## Macaca fascicularis Macaca fascicularis brain cDNA clone: QorA-10692, similar to human voltage-dependent anion channel 2 (VDAC2), mRNA, RefSeq: NM_003375.2 (VDAC2)

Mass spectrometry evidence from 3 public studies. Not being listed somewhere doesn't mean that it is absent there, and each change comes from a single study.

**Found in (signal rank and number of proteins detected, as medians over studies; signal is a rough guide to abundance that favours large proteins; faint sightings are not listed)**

* spinal cord; rank 84 of 5200 (1 study)
* cerebral cortex; rank 130 of 5300 (1 study)
* liver; rank 460 of 4300 (1 study)

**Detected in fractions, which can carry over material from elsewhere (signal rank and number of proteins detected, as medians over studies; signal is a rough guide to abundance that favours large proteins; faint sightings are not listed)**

* cerebral cortex, synaptosomes; rank 60 of 7900 (1 study)